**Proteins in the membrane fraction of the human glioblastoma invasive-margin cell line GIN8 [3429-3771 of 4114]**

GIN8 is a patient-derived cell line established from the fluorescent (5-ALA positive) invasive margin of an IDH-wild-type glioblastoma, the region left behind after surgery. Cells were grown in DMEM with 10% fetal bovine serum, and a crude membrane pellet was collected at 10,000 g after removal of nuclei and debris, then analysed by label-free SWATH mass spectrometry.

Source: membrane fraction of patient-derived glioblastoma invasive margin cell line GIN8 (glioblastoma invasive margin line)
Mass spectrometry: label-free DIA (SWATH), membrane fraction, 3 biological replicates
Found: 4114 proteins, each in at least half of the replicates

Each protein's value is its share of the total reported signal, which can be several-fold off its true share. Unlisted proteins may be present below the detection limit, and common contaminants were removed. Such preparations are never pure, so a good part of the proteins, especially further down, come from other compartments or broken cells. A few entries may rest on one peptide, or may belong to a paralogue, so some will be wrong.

Rank,Gene,Protein name,Share (ppm),Usual location
3429,NOA1,Nitric oxide-associated protein 1,21,mitochondrion
3430,FBXW11,F-box/WD repeat-containing protein 11,21,cytoplasm and nucleus
3431,POLR2G,DNA-directed RNA polymerase II subunit RPB7,21,nucleus
3432,HSPG2,Basement membrane-specific heparan sulfate proteoglycan core protein,21,secreted and extracellular space
3433,AIP,AH receptor-interacting protein,21,cytoplasm
3434,GTPBP1,GTP-binding protein 1,21,cytoplasm
3435,ABCA1,Phospholipid-transporting ATPase ABCA1,21,cell membrane and endosome
3436,UBXN1,UBX domain-containing protein 1,21,cytoplasm
3437,PCDHGC3,Protocadherin gamma-C3,21,cell membrane
3438,MTA2,Metastasis-associated protein MTA2,21,nucleus
3439,GPR180,Integral membrane protein GPR180,21,membrane
3440,LSM3,U6 snRNA-associated Sm-like protein LSm3,21,nucleus
3441,CDK4,Cyclin-dependent kinase 4,21,cytoplasm and nucleus
3442,HRH1,Histamine H1 receptor,21,cell membrane
3443,ADI1,Acireductone dioxygenase,21,cytoplasm and nucleus
3444,VPS51,Vacuolar protein sorting-associated protein 51 homolog,21,Golgi and recycling endosome
3445,RBM25,RNA-binding protein 25,21,nucleus and cytoplasm
3446,ARHGEF40,Rho guanine nucleotide exchange factor 40,21,cytoplasm
3447,NUP188,Nucleoporin NUP188,21,nucleus and nuclear pore complex
3448,TOR4A,Torsin-4A,21,membrane
3449,PDCL,Phosducin-like protein,21,cell projection and cilium
3450,GRAMD2B,GRAM domain-containing protein 2B,21,
3451,ERC1,ELKS/Rab6-interacting/CAST family member 1,21,cytoplasm and cytoskeleton
3452,ATP6V1B1,"V-type proton ATPase subunit B, kidney isoform",21,apical cell membrane and basolateral cell membrane
3453,CCN2,CCN family member 2,21,secreted and extracellular space
3454,PPM1A,Protein phosphatase 1A,21,nucleus and cytoplasm
3455,UBQLN1,Ubiquilin-1,21,cytoplasm and nucleus
3456,RIC8A,Chaperone Ric-8A,21,cytoplasm and cell cortex
3457,FAM177A1,Protein FAM177A1,20,
3458,EXOSC8,Exosome complex component RRP43,20,cytoplasm and nucleus
3459,PLCB4,"1-phosphatidylinositol 4,5-bisphosphate phosphodiesterase beta-4",20,cell membrane
3460,LRP10,Low-density lipoprotein receptor-related protein 10,20,membrane and coated pit
3461,B3GALT6,"Beta-1,3-galactosyltransferase 6",20,Golgi
3462,GTF3C5,General transcription factor 3C polypeptide 5,20,nucleus
3463,CKS1B,Cyclin-dependent kinases regulatory subunit 1,20,
3464,ELAVL2,ELAV-like protein 2,20,
3465,ARSL,Arylsulfatase L,20,Golgi
3466,PMVK,Phosphomevalonate kinase,20,cytoplasm and cytosol
3467,TOM1L2,TOM1-like protein 2,20,
3468,UBTD1,Ubiquitin domain-containing protein 1,20,
3469,CDC5L,Cell division cycle 5-like protein,20,nucleus and cytoplasm
3470,CDC20,Cell division cycle protein 20 homolog,20,cytoplasm and cytoskeleton
3471,TAMM41,"Phosphatidate cytidylyltransferase, mitochondrial",20,mitochondrion
3472,JPH2,Junctophilin-2,20,cell membrane and sarcoplasmic reticulum membrane
3473,COA7,Cytochrome c oxidase assembly factor 7,20,mitochondrion
3474,SLC38A5,Sodium-coupled neutral amino acid transporter 5,20,cell membrane
3475,XPR1,Solute carrier family 53 member 1,20,cell membrane
3476,RNF170,E3 ubiquitin-protein ligase RNF170,20,endoplasmic reticulum
3477,VASN,Vasorin,20,membrane and secreted
3478,UQCRH,"Cytochrome b-c1 complex subunit 6, mitochondrial",20,mitochondrion
3479,KNSTRN,Small kinetochore-associated protein,20,nucleus and chromosome
3480,TRAPPC2L,Trafficking protein particle complex subunit 2-like protein,20,cytoplasm and perinuclear region
3481,PRPF4,U4/U6 small nuclear ribonucleoprotein Prp4,20,nucleus
3482,SYDE1,Rho GTPase-activating protein SYDE1,20,
3483,CLASP2,CLIP-associating protein 2,20,cytoplasm and cytoskeleton
3484,UBE2Z,Ubiquitin-conjugating enzyme E2 Z,20,cytoplasm and nucleus
3485,TPRG1L,Tumor protein p63-regulated gene 1-like protein,20,cytoplasmic vesicle and secretory vesicle
3486,RAB33B,Ras-related protein Rab-33B,20,Golgi and preautophagosomal structure membrane
3487,MCAT,"Malonyl-CoA-acyl carrier protein transacylase, mitochondrial",20,mitochondrion
3488,PUM2,Pumilio homolog 2,20,cytoplasm and cytoplasmic granule
3489,SEC61A2,Protein transport protein Sec61 subunit alpha isoform 2,20,endoplasmic reticulum
3490,GTF2F1,General transcription factor IIF subunit 1,20,nucleus
3491,HACL1,2-hydroxyacyl-CoA lyase 1,20,peroxisome
3492,THOC3,THO complex subunit 3,20,nucleus
3493,VPS39,Vam6/Vps39-like protein,20,cytoplasm and lysosome
3494,PUDP,Pseudouridine-5'-phosphatase,19,
3495,YIPF6,Protein YIPF6,19,Golgi
3496,GBF1,Golgi-specific brefeldin A-resistance guanine nucleotide exchange factor 1,19,Golgi and endoplasmic reticulum
3497,CRABP2,Cellular retinoic acid-binding protein 2,19,cytoplasm and endoplasmic reticulum
3498,CSNK2A2,Casein kinase II subunit alpha',19,nucleus and cytoplasm
3499,PTK2,Focal adhesion kinase 1,19,cell junction and focal adhesion
3500,PPP2R5E,Serine/threonine-protein phosphatase 2A 56 kDa regulatory subunit epsilon isoform,19,cytoplasm
3501,ROR1,Inactive tyrosine-protein kinase transmembrane receptor ROR1,19,membrane and cell projection
3502,TANC1,Protein TANC1,19,postsynaptic density
3503,CYTH2/CYTH1/CYTH3,Cytohesin-2,19,cell membrane and cytoplasm
3504,RTF2,Replication termination factor 2,19,chromosome
3505,YTHDF1,YTH domain-containing family protein 1,19,cytoplasm and p-body
3506,BMP1,Bone morphogenetic protein 1,19,Golgi and secreted
3507,TNPO3,Transportin-3,19,nucleus and cytoplasm
3508,GK,Glycerol kinase,19,mitochondrion and nucleus
3509,RANBP6,Ran-binding protein 6,19,cytoplasm and nucleus
3510,SGPP1,Sphingosine-1-phosphate phosphatase 1,19,endoplasmic reticulum and cell membrane
3511,NOSIP,Nitric oxide synthase-interacting protein,19,cytoplasm and nucleus
3512,GID8,Glucose-induced degradation protein 8 homolog,19,cytoplasm and nucleus
3513,OSBPL5,Oxysterol-binding protein-related protein 5,19,endoplasmic reticulum
3514,LETMD1,LETM1 domain-containing protein 1,19,mitochondrion and nucleus
3515,MTPN,Myotrophin,19,cytoplasm and nucleus
3516,CPPED1,Serine/threonine-protein phosphatase CPPED1,19,cytoplasm
3517,HERC4,Probable E3 ubiquitin-protein ligase HERC4,19,cytoplasm and cytosol
3518,FOXRED1,FAD-dependent oxidoreductase domain-containing protein 1,19,mitochondrion
3519,RPRD1B,Regulation of nuclear pre-mRNA domain-containing protein 1B,19,nucleus
3520,HNRNPUL1,Heterogeneous nuclear ribonucleoprotein U-like protein 1,19,nucleus
3521,USP15,Ubiquitin carboxyl-terminal hydrolase 15,19,cytoplasm and nucleus
3522,CRNKL1,Crooked neck-like protein 1,19,nucleus
3523,PLSCR4,Phospholipid scramblase 4,19,cell membrane and nucleus
3524,RINT1,RAD50-interacting protein 1,19,cytoplasm and endoplasmic reticulum
3525,CCDC93,Coiled-coil domain-containing protein 93,19,early endosome
3526,MX2,Interferon-induced GTP-binding protein Mx2,19,cytoplasm and nucleus
3527,METTL13,eEF1A lysine and N-terminal methyltransferase,19,cytoplasm and nucleus
3528,TIMP2,Metalloproteinase inhibitor 2,19,secreted
3529,RANBP3,Ran-binding protein 3,19,cytoplasm and nucleus
3530,MAGED1,Melanoma-associated antigen D1,19,cytoplasm and cell membrane
3531,NUP88,Nuclear pore complex protein Nup88,19,nucleus and nuclear pore complex
3532,RAB3D,Ras-related protein Rab-3D,19,cell membrane
3533,SUPT6H,Transcription elongation factor SPT6,19,nucleus
3534,AP2S1,AP-2 complex subunit sigma,19,cell membrane and membrane
3535,SLC38A7,Sodium-coupled neutral amino acid transporter 7,19,lysosome and cell projection
3536,CPSF3,Cleavage and polyadenylation specificity factor subunit 3,19,nucleus
3537,CYB561D2,Transmembrane reductase CYB561D2,18,endoplasmic reticulum and cytoplasmic vesicle membrane
3538,SLC30A9,"Proton-coupled zinc antiporter SLC30A9, mitochondrial",18,mitochondrion and nucleus
3539,COMMD4,COMM domain-containing protein 4,18,cytoplasm and nucleus
3540,POMGNT2,"Protein O-linked-mannose beta-1,4-N-acetylglucosaminyltransferase 2",18,endoplasmic reticulum
3541,CNOT9,CCR4-NOT transcription complex subunit 9,18,nucleus and cytoplasm
3542,STK39,STE20/SPS1-related proline-alanine-rich protein kinase,18,cytoplasm and nucleus
3543,NRBP1,Nuclear receptor-binding protein,18,cytoplasm and cell cortex
3544,BAG5,BAG family molecular chaperone regulator 5,18,
3545,PARP2,Poly [ADP-ribose] polymerase 2,18,nucleus and chromosome
3546,PKN1,Serine/threonine-protein kinase N1,18,cytoplasm and nucleus
3547,TAOK1,Serine/threonine-protein kinase TAO1,18,cytoplasm
3548,NUDT16,U8 snoRNA-decapping enzyme,18,nucleus and nucleoplasm
3549,NUDT9,"ADP-ribose pyrophosphatase, mitochondrial",18,mitochondrion
3550,PSIP1,PC4 and SFRS1-interacting protein,18,nucleus
3551,SMCHD1,Structural maintenance of chromosomes flexible hinge domain-containing protein 1,18,chromosome
3552,TBC1D10A,TBC1 domain family member 10A,18,cell projection and microvillus
3553,GUF1,"Translation factor GUF1, mitochondrial",18,mitochondrion
3554,PQBP1,Polyglutamine-binding protein 1,18,nucleus and cytoplasmic granule
3555,BRIX1,Ribosome biogenesis protein BRX1 homolog,18,nucleus and nucleolus
3556,TIMM17A,Mitochondrial import inner membrane translocase subunit Tim17-A,18,mitochondrion
3557,SMPD4,Sphingomyelin phosphodiesterase 4,18,endoplasmic reticulum and Golgi
3558,ABCC3,ATP-binding cassette sub-family C member 3,18,basolateral cell membrane and basal cell membrane
3559,AAK1,AP2-associated protein kinase 1,18,cell membrane and membrane
3560,TMA16,Translation machinery-associated protein 16,18,nucleus
3561,PHPT1,14 kDa phosphohistidine phosphatase,18,cytoplasm
3562,MRPL32,Large ribosomal subunit protein bL32m,18,mitochondrion
3563,BMS1,Ribosome biogenesis protein BMS1 homolog,18,nucleus and nucleolus
3564,AKAP12,A-kinase anchor protein 12,18,cytoplasm and cell cortex
3565,SNX18,Sorting nexin-18,18,endomembrane system and endosome membrane
3566,ABCF3,ATP-binding cassette sub-family F member 3,18,
3567,SCYL1,N-terminal kinase-like protein,18,cytoplasm and cytoskeleton
3568,TSPAN15,Tetraspanin-15,18,cell membrane and late endosome membrane
3569,BACC1,BPTF-associated chromatin complex component 1,18,nucleus
3570,SLC35A2,UDP-galactose translocator,18,endoplasmic reticulum and Golgi
3571,SLC15A4,Solute carrier family 15 member 4,18,lysosome and endosome membrane
3572,LPGAT1,Acyl-CoA:lysophosphatidylglycerol acyltransferase 1,18,endoplasmic reticulum
3573,GNL1,Guanine nucleotide-binding protein-like 1,18,
3574,ECT2,Protein ECT2,18,nucleus and cytoplasm
3575,PPP3R1,Calcineurin subunit B type 1,18,cytoplasm and cytosol
3576,DDX41,Probable ATP-dependent RNA helicase DDX41,18,nucleus and cytoplasm
3577,PCM1,Pericentriolar material 1 protein,18,cytoplasm and cytoskeleton
3578,B4GALT7,"Beta-1,4-galactosyltransferase 7",18,Golgi
3579,C8orf82,UPF0598 protein C8orf82,18,
3580,CPQ,Carboxypeptidase Q,18,endoplasmic reticulum and Golgi
3581,PTMA,Prothymosin alpha,18,nucleus
3582,LPCAT4,Lysophospholipid acyltransferase LPCAT4,18,endoplasmic reticulum
3583,XRN1,5'-3' exoribonuclease 1,18,cytoplasm
3584,KCTD5,BTB/POZ domain-containing protein KCTD5,18,cytoplasm and cytosol
3585,CISD3,"CDGSH iron-sulfur domain-containing protein 3, mitochondrial",18,mitochondrion
3586,USP16,Ubiquitin carboxyl-terminal hydrolase 16,18,nucleus and cytoplasm
3587,SLC25A19,Mitochondrial thiamine pyrophosphate carrier,18,mitochondrion
3588,NCBP2,Nuclear cap-binding protein subunit 2,18,nucleus and cytoplasm
3589,ENDOG,"Endonuclease G, mitochondrial",18,mitochondrion
3590,FLAD1,FAD synthase,18,mitochondrion and cytoplasm
3591,APOBEC3B,DNA dC->dU-editing enzyme APOBEC-3B,17,nucleus
3592,ATG16L1,Autophagy-related protein 16-1,17,cytoplasm and preautophagosomal structure membrane
3593,IFT27,Intraflagellar transport protein 27 homolog,17,cell projection and cilium
3594,SUMF1,Formylglycine-generating enzyme,17,endoplasmic reticulum
3595,PPCS,Phosphopantothenate--cysteine ligase,17,
3596,MBOAT2,Membrane-bound glycerophospholipid O-acyltransferase 2,17,endoplasmic reticulum
3597,ISCA1,"Iron-sulfur cluster assembly 1 homolog, mitochondrial",17,mitochondrion
3598,TRIM4,E3 ubiquitin-protein ligase TRIM4,17,cytoplasm
3599,BUD31,Protein BUD31 homolog,17,nucleus
3600,RAB4A,Ras-related protein Rab-4A,17,membrane and cytoplasm
3601,DPP9,Dipeptidyl peptidase 9,17,cytoplasm and cytosol
3602,DBR1,Lariat debranching enzyme,17,nucleus
3603,SMU1,WD40 repeat-containing protein SMU1,17,cytoplasm and nucleus
3604,ITGB4,Integrin beta-4,17,cell membrane and cell junction
3605,SNF8,Vacuolar-sorting protein SNF8,17,cytoplasm and endosome membrane
3606,SNX30,Sorting nexin-30,17,early endosome membrane
3607,MITD1,MIT domain-containing protein 1,17,late endosome membrane and midbody
3608,FNTB,Protein farnesyltransferase subunit beta,17,
3609,IL10RB,Interleukin-10 receptor subunit beta,17,membrane
3610,ATXN10,Ataxin-10,17,cytoplasm and perinuclear region
3611,CNOT2,CCR4-NOT transcription complex subunit 2,17,cytoplasm and nucleus
3612,WDR36,WD repeat-containing protein 36,17,nucleus and nucleolus
3613,TBC1D20,TBC1 domain family member 20,17,membrane
3614,GALNT10,Polypeptide N-acetylgalactosaminyltransferase 10,17,Golgi
3615,NPR2,Atrial natriuretic peptide receptor 2,17,cell membrane
3616,FOXK1,Forkhead box protein K1,17,nucleus and cytoplasm
3617,RIPOR1,Rho family-interacting cell polarization regulator 1,17,cytoplasm and Golgi
3618,COL4A2,Collagen alpha-2(IV) chain,17,secreted and extracellular space
3619,FTL,Ferritin light chain,17,cytoplasmic vesicle and autophagosome
3620,NDUFB8,"NADH dehydrogenase [ubiquinone] 1 beta subcomplex subunit 8, mitochondrial",17,mitochondrion
3621,PPP1R13L,RelA-associated inhibitor,17,cytoplasm and nucleus
3622,PLD1,Phospholipase D1,17,cytoplasm and perinuclear region
3623,CTNNBL1,Beta-catenin-like protein 1,17,nucleus and cytoplasm
3624,DDX49,Probable ATP-dependent RNA helicase DDX49,17,nucleus and nucleolus
3625,PPWD1,Peptidylprolyl isomerase domain and WD repeat-containing protein 1,17,nucleus
3626,ANAPC7,Anaphase-promoting complex subunit 7,17,cytoplasm and cytoskeleton
3627,LOX,Protein-lysine 6-oxidase,17,secreted and extracellular space
3628,TTK,Dual specificity protein kinase TTK,17,
3629,NUP133,Nuclear pore complex protein Nup133,17,nucleus and nuclear pore complex
3630,EIF2B4,Translation initiation factor eIF2B subunit delta,17,cytoplasm and cytosol
3631,INF2,Inverted formin-2,17,cytoplasm and perinuclear region
3632,SLC22A4,Solute carrier family 22 member 4,16,apical cell membrane and basal cell membrane
3633,GSPT2,Eukaryotic peptide chain release factor GTP-binding subunit ERF3B,16,cytoplasm
3634,POLE3,DNA polymerase epsilon subunit 3,16,nucleus
3635,INPP5K,Inositol polyphosphate 5-phosphatase K,16,endoplasmic reticulum and cytoplasm
3636,CBX1,Chromobox protein homolog 1,16,nucleus
3637,EPHA5,Ephrin type-A receptor 5,16,cell membrane and cell projection
3638,CTNNAL1,Alpha-catulin,16,cytoplasm and cytoskeleton
3639,BET1L,BET1-like protein,16,Golgi
3640,SIRT2,NAD-dependent protein deacetylase sirtuin-2,16,nucleus and cytoplasm
3641,EIPR1,EARP and GARP complex-interacting protein 1,16,Golgi
3642,PCDHB5,Protocadherin beta-5,16,cell membrane
3643,EXOSC9,Exosome complex component RRP45,16,cytoplasm and nucleus
3644,BPHL,Serine hydrolase BPHL,16,mitochondrion
3645,TRIP4,Activating signal cointegrator 1,16,nucleus and cytoplasm
3646,SLC8A1,Sodium/calcium exchanger 1,16,cell membrane
3647,NUP37,Nucleoporin Nup37,16,chromosome and centromere
3648,MORC2,ATPase MORC2,16,nucleus and cytoplasm
3649,OSGEP,tRNA N6-adenosine threonylcarbamoyltransferase,16,cytoplasm and nucleus
3650,FKBP5,Peptidyl-prolyl cis-trans isomerase FKBP5,16,cytoplasm and nucleus
3651,AGO3,Protein argonaute-3,16,cytoplasm and p-body
3652,EFNB1,Ephrin-B1,16,cell membrane and membrane raft
3653,PISD,"Phosphatidylserine decarboxylase proenzyme, mitochondrial",16,mitochondrion and cytoplasm
3654,BPGM,Bisphosphoglycerate mutase,16,
3655,BASP1,Brain acid soluble protein 1,16,cell membrane and cell projection
3656,PDCD5,Programmed cell death protein 5,16,
3657,RHBDD2,Rhomboid domain-containing protein 2,16,Golgi
3658,PAPSS2,Bifunctional 3'-phosphoadenosine 5'-phosphosulfate synthase 2,16,
3659,SPNS1,Protein spinster homolog 1,16,lysosome and mitochondrion
3660,DNAJB14,DnaJ homolog subfamily B member 14,16,endoplasmic reticulum and nucleus
3661,ARHGEF1,Rho guanine nucleotide exchange factor 1,16,cytoplasm and membrane
3662,PLCD1,"1-phosphatidylinositol 4,5-bisphosphate phosphodiesterase delta-1",16,
3663,OLFML2A,Olfactomedin-like protein 2A,16,secreted
3664,CIP2A,Protein CIP2A,16,cytoplasm and chromosome
3665,ZPR1,Zinc finger protein ZPR1,16,nucleus and nucleolus
3666,PPP5C,Serine/threonine-protein phosphatase 5,16,nucleus and cytoplasm
3667,MARCKS,Myristoylated alanine-rich C-kinase substrate,16,cell membrane and cytoplasm
3668,MYCBP2,E3 ubiquitin-protein ligase MYCBP2,16,nucleus and cell projection
3669,FRYL,Protein furry homolog-like,16,
3670,STBD1,Starch-binding domain-containing protein 1,16,preautophagosomal structure membrane and endoplasmic reticulum
3671,SNRPC,U1 small nuclear ribonucleoprotein C,16,nucleus
3672,PDK2,"[Pyruvate dehydrogenase (acetyl-transferring)] kinase isozyme 2, mitochondrial",16,mitochondrion
3673,STRN,Striatin,16,cytoplasm and membrane
3674,TMEM68,DGAT1/2-independent enzyme synthesizing storage lipids,16,endoplasmic reticulum
3675,SNTB1,Beta-1-syntrophin,16,cell membrane and sarcolemma
3676,OSBPL9,Oxysterol-binding protein-related protein 9,16,late endosome membrane and Golgi
3677,STRBP,Spermatid perinuclear RNA-binding protein,16,cytoplasm
3678,LRRC8D,Volume-regulated anion channel subunit LRRC8D,16,cell membrane and endoplasmic reticulum
3679,BOP1,Ribosome biogenesis protein BOP1,15,nucleus and nucleolus
3680,CARHSP1,Calcium-regulated heat-stable protein 1,15,cytoplasm and p-body
3681,ABLIM3,Actin-binding LIM protein 3,15,cytoplasm
3682,UBE2S,Ubiquitin-conjugating enzyme E2 S,15,
3683,EXT2,Exostosin-2,15,Golgi and endoplasmic reticulum
3684,GALNS,N-acetylgalactosamine-6-sulfatase,15,lysosome
3685,GPR39,G-protein coupled receptor 39,15,cell membrane
3686,WIPF1,WAS/WASL-interacting protein family member 1,15,cytoplasmic vesicle and cytoplasm
3687,NOMO2,BOS complex subunit NOMO2,15,endoplasmic reticulum
3688,DNAJC16,DnaJ homolog subfamily C member 16,15,endoplasmic reticulum
3689,RAB7B,Ras-related protein Rab-7b,15,late endosome and lysosome
3690,WASHC2A/WASHC2C,WASH complex subunit 2A,15,early endosome membrane and cell membrane
3691,RAVER1,Ribonucleoprotein PTB-binding 1,15,nucleus and cytoplasm
3692,APH1B,Gamma-secretase subunit APH-1B,15,membrane
3693,CKAP2,Cytoskeleton-associated protein 2,15,cytoplasm and cytoskeleton
3694,PGAP4,GPI-N-acetylgalactosamine transferase PGAP4,15,Golgi
3695,RAD50,DNA repair protein RAD50,15,nucleus and chromosome
3696,SRRM2,Serine/arginine repetitive matrix protein 2,15,nucleus
3697,ARL13B,ADP-ribosylation factor-like protein 13B,15,cell projection and cilium membrane
3698,CDK11B/CDK11A,Cyclin-dependent kinase 11B,15,cytoplasm and nucleus
3699,TXNIP,Thioredoxin-interacting protein,15,cytoplasm and nucleus
3700,OARD1,ADP-ribose glycohydrolase OARD1,15,nucleus and nucleoplasm
3701,KRT19,"Keratin, type I cytoskeletal 19",15,
3702,TMEM222,Transmembrane protein 222,15,membrane and cell projection
3703,RIOX2,Ribosomal oxygenase 2,15,nucleus and nucleolus
3704,SLC23A2,Solute carrier family 23 member 2,15,cell membrane
3705,EXOC6B,Exocyst complex component 6B,15,
3706,NOB1,RNA-binding protein NOB1,15,nucleus
3707,NELFB,Negative elongation factor B,15,nucleus
3708,AGA,N(4)-(beta-N-acetylglucosaminyl)-L-asparaginase,15,lysosome
3709,CHPF2,Chondroitin sulfate glucuronyltransferase,15,Golgi
3710,NAA20,N-alpha-acetyltransferase 20,15,cytoplasm and nucleus
3711,UBE2T,Ubiquitin-conjugating enzyme E2 T,15,nucleus
3712,LRCH1,Leucine-rich repeat and calponin homology domain-containing protein 1,15,cytoplasm
3713,BAK1,Bcl-2 homologous antagonist/killer,15,mitochondrion
3714,SMARCA5,SWI/SNF-related matrix-associated actin-dependent regulator of chromatin subfamily A member 5,15,nucleus and chromosome
3715,SYT11,Synaptotagmin-11,15,cytoplasmic vesicle membrane and perikaryon
3716,PIR,Pirin,15,nucleus and cytoplasm
3717,PSMB10,Proteasome subunit beta type-10,15,cytoplasm and nucleus
3718,VPS33A,Vacuolar protein sorting-associated protein 33A,15,cytoplasmic vesicle and late endosome membrane
3719,NSUN5,28S rRNA (cytosine-C(5))-methyltransferase,15,nucleus and nucleolus
3720,RGS20,Regulator of G-protein signaling 20,15,membrane and nucleus
3721,EXOSC1,Exosome complex component CSL4,15,nucleus and nucleolus
3722,ALDH16A1,Aldehyde dehydrogenase family 16 member A1,15,
3723,UTP18,U3 small nucleolar RNA-associated protein 18 homolog,15,nucleus and nucleolus
3724,VRK2,Serine/threonine-protein kinase VRK2,15,cytoplasm and endoplasmic reticulum
3725,TBC1D2,TBC1 domain family member 2A,15,cytoplasm and cytoplasmic vesicle
3726,PIK3C3,Phosphatidylinositol 3-kinase catalytic subunit type 3,15,midbody and late endosome
3727,ENSA/ARPP19,Alpha-endosulfine,15,cytoplasm
3728,NCAPD3,Condensin-2 complex subunit D3,15,nucleus
3729,SRRM1,Serine/arginine repetitive matrix protein 1,14,nucleus
3730,TBK1,Serine/threonine-protein kinase TBK1,14,cytoplasm
3731,NEDD1,Protein NEDD1,14,cytoplasm and cytoskeleton
3732,NOP9,Nucleolar protein 9,14,
3733,GAK,Cyclin-G-associated kinase,14,cytoplasm and perinuclear region
3734,PDCD1LG2,Programmed cell death 1 ligand 2,14,secreted and endomembrane system
3735,RASA1,Ras GTPase-activating protein 1,14,cytoplasm
3736,GTF3C1,General transcription factor 3C polypeptide 1,14,nucleus
3737,ELP3,Elongator complex protein 3,14,cytoplasm and nucleus
3738,ANK3,Ankyrin-3,14,cytoplasm and cytoskeleton
3739,GTF3C2,General transcription factor 3C polypeptide 2,14,nucleus
3740,PSMD10,26S proteasome non-ATPase regulatory subunit 10,14,cytoplasm and nucleus
3741,TPST2,Protein-tyrosine sulfotransferase 2,14,Golgi
3742,PTCD1,"Pentatricopeptide repeat-containing protein 1, mitochondrial",14,mitochondrion
3743,TGFB2,Transforming growth factor beta-2 proprotein,14,secreted and extracellular space
3744,ARL6IP4,ADP-ribosylation factor-like protein 6-interacting protein 4,14,nucleus and nucleolus
3745,SLC35D1,Nucleotide sugar transporter SLC35D1,14,endoplasmic reticulum
3746,PPP6R1,Serine/threonine-protein phosphatase 6 regulatory subunit 1,14,cytoplasm
3747,PGM2,Phosphopentomutase,14,cytoplasm and cytosol
3748,GNAI1,Guanine nucleotide-binding protein G(i) subunit alpha-1,14,nucleus and cytoplasm
3749,IFI44,Interferon-induced protein 44,14,cytoplasm
3750,APCDD1L,Protein APCDD1-like,14,membrane
3751,TNPO2,Transportin-2,14,cytoplasm and nucleus
3752,ZFAND6,AN1-type zinc finger protein 6,14,cytoplasm
3753,CHCHD1,Small ribosomal subunit protein mS37,14,mitochondrion and nucleus
3754,PWP2,Periodic tryptophan protein 2 homolog,14,nucleus and nucleolus
3755,SLC25A46,Mitochondrial outer membrane protein SLC25A46,14,mitochondrion
3756,ITPRID2,Protein ITPRID2,14,cytoplasm
3757,FAS,Tumor necrosis factor receptor superfamily member 6,14,cell membrane and membrane raft
3758,GORASP1,Golgi reassembly-stacking protein 1,14,Golgi and endoplasmic reticulum
3759,RNF213,E3 ubiquitin-protein ligase RNF213,14,cytoplasm and cytosol
3760,DPY19L4,Probable C-mannosyltransferase DPY19L4,14,membrane
3761,TBL3,Transducin beta-like protein 3,14,nucleus and nucleolus
3762,ALG13,UDP-N-acetylglucosamine transferase subunit ALG13,14,endoplasmic reticulum
3763,CDK17,Cyclin-dependent kinase 17,14,
3764,MRPL30,Large ribosomal subunit protein uL30m,14,mitochondrion
3765,DPH5,Diphthine methyl ester synthase,14,
3766,SMNDC1,Survival of motor neuron-related-splicing factor 30,13,nucleus and cajal body
3767,USP12/USP46,Ubiquitin carboxyl-terminal hydrolase 12,13,nucleus and cytoplasm
3768,UXS1,UDP-glucuronic acid decarboxylase 1,13,Golgi
3769,FBLN1,Fibulin-1,13,secreted and extracellular space
3770,BABAM1,BRISC and BRCA1-A complex member 1,13,cytoplasm and nucleus
3771,TRMT112,Multifunctional methyltransferase subunit TRM112-like protein,13,nucleus and nucleoplasm